**At1g34570 (Essential protein Yae1, N-terminal), Arabidopsis thaliana**

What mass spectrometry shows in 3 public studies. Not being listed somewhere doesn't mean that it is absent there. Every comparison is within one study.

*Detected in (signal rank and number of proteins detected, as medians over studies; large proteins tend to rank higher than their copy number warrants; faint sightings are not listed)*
• whole plant: rank 2200 of 10000 (1 study)
• cell suspension culture: rank 3200 of 4800 (1 study)

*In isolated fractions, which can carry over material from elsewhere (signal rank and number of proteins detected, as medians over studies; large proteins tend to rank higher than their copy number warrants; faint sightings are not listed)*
• cell suspension culture, soluble fraction: rank 1600 of 6000 (1 study)